## Effect of 2 h IFN-α2 on proteins near TurboID-tagged STAT2 in human MRC-5/hTERT lung fibroblasts

This comparison asks which neighbours of STAT2 change when type I interferon signalling is switched on. STAT2 is phosphorylated by the receptor-associated JAK kinases and assembles with STAT1 and IRF9 into ISGF3. Serum-starved, hTERT-immortalized human lung fibroblasts expressing STAT2 fused to the TurboID biotin ligase were treated with IFN-α2 for 120 min or left untreated, with biotin added for the last 15 min. Biotinylated proteins were captured on streptavidin.

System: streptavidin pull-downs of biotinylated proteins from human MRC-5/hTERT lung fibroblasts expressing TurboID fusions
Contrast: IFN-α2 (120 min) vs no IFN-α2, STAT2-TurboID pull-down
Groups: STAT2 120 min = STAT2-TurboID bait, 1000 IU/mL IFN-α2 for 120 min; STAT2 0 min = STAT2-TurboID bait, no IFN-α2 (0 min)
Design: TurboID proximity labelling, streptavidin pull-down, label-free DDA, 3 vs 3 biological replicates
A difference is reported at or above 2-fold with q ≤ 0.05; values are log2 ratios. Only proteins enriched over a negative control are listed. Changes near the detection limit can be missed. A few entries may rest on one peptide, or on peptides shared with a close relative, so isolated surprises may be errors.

Of 1594 proteins compared, 2 were higher and none lower in “STAT2 120 min” than in “STAT2 0 min”.

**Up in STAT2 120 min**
Kinesin light chain 1 (KLC1) [Q07866]: +2.9, 3/3 agree; Kinesin-1 heavy chain (KIF5B) [P33176]: +2.1, 3/3 agree.

The two subunits of the microtubule motor kinesin-1, the light chain KLC1 and the heavy chain KIF5B, rise in proximity to STAT2 after interferon treatment. This may point to a motor-linked transport step.